## XP_005670765.1 (short-chain specific acyl-CoA dehydrogenase, mitochondrial isoform X1) in Sus scrofa

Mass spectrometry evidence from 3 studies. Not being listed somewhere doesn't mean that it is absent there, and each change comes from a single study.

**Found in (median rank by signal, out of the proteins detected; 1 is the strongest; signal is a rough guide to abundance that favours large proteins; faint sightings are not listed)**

skeletal muscle (upper arm); #380 of 1600 (1 study)
heart; #350 of 1300 (2 studies, 290 to 400)
skeletal muscle; #410 of 1800 (2 studies, 390 to 430)
skeletal muscle (thigh); #410 of 1700 (1 study)
biceps femoris muscle; #310 of 910 (1 study)
triceps brachii muscle; #360 of 950 (1 study)

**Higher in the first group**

satellite cells isolated from skeletal muscle of 3-day-old pigs and expanded in culture | differentiated vs proliferating, DMD | 1.9-fold (n=4)

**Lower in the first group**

skeletal muscle of domestic pigs | DMD exon 52 deletion vs wild type, younger than 1 week | 2-fold (n=4)